MPHOSPH6 – M-phase phosphoprotein 6 in Bos taurus [Q2TBI9]

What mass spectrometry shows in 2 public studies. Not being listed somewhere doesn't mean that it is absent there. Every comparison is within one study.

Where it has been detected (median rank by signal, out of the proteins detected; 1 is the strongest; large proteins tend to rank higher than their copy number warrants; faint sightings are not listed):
* testis | rank 2900 of 4400 (1 study)
* myoblasts | rank 3200 of 4800 (1 study)

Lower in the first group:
* primary bovine myoblast lines derived from skeletal muscle and expanded in culture | conventional differentiation medium vs undifferentiated myoblasts in myoblast medium | 2.1-fold (n=2)